T16G12.1, Putative aminopeptidase-2, Caenorhabditis elegans

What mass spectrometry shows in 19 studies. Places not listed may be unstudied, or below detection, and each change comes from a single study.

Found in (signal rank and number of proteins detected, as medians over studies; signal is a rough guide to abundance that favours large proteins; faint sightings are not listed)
intestine  no. 280 of 2100 (1 study)
young adult  no. 750 of 5200 (2 studies, 640 to 860)
whole animal  no. 1600 of 5000 (3 studies, 1300 to 1900)
L4 larva  no. 1700 of 3800 (2 studies, 1000 to 2400)
whole body  no. 2200 of 5200 (6 studies, 1800 to 3000)
whole organism  no. 2200 of 4100 (6 studies, 510 to 3200)

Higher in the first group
added Hsp17 vs no added chaperone — soluble fraction of lysate from non-synchronized hsp-17 deletion Caenorhabditis elegans heated at 37 °C — 1.9-fold (n=4)
daf-2(e1370) vs wild type, both at day 15 of adulthood — whole adult C. elegans worms — 3.2-fold (n=4)
vhl-1(ok161) mutant vs wild type — young adult Caenorhabditis elegans worms — 2-fold (n=3)

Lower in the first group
day 15 vs day 1 of adulthood, wild type — whole adult C. elegans worms — 5.7-fold (n=4)
cisplatin (300 ug/ml, 6 h) vs untreated — 1-day-old adult Caenorhabditis elegans wild-type worms — 1.5-fold (n=4)

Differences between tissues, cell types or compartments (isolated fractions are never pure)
gonad vs intestine, single-worm tissue — Caenorhabditis elegans — quantified only in intestine, 1 worm (n=6)
gonad vs intestine, tissue pooled from five worms — Caenorhabditis elegans — quantified only in intestine, 5 worms (n=4)
gonad vs intestine — Caenorhabditis elegans — quantified only in intestine (n=3)